== zmp-3 Matrix metalloproteinase-C, Caenorhabditis elegans ==

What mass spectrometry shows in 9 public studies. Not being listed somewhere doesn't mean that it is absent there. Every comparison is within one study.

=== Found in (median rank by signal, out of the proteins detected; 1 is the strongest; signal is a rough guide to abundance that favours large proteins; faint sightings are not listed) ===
- young adult: #2800 of 5200 (2 studies, 2800 to 2900)
- whole organism: #3300 of 5100 (3 studies, 1200 to 3600)
- L4 larva: #3800 of 6000 (1 study)

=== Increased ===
- whole adult C. elegans worms | day 5 vs day 1 of adulthood, wild type | 1.6× (n=4)
- whole adult C. elegans worms | day 15 vs day 1 of adulthood, wild type | 3.4× (n=4)
- whole adult Caenorhabditis elegans worms fed E. coli HT115 | adult day 12 vs adult day 2, both control RNAi | 2× (n=5)

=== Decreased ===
- whole daf-2(e1370) mutant Caenorhabditis elegans larvae | L3 larvae (exiting dauer) vs dauer larvae | quantified only in dauer (n=3)